Title: STATH Statherin in Homo sapiens

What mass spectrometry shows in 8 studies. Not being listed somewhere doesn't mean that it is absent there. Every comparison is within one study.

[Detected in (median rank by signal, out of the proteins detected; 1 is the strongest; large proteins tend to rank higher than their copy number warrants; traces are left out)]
- salivary gland stones | rank 2 of 190 (2 studies, 1 to 2)
- tear fluid | rank 970 of 1600 (2 studies, 17 to 1900)
- urinary bladder | rank 2700 of 4600 (1 study)
- SW480 cells | rank 5400 of 8500 (1 study)

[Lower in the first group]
- stimulated whole saliva pooled from healthy adult volunteers | 0.22 um filtration vs non-processed | 60-fold (n=3)
- stimulated whole saliva pooled from healthy adult volunteers | 0.45 um filtration vs non-processed | 68-fold (n=3)
- stimulated whole saliva pooled from healthy adult volunteers | pasteurization (65 C, 30 min) vs non-processed | 6.9-fold (n=3)
- FFPE salivary gland tissue from patients | salivary duct carcinoma vs non-tumoral tissue | 91-fold (n=3)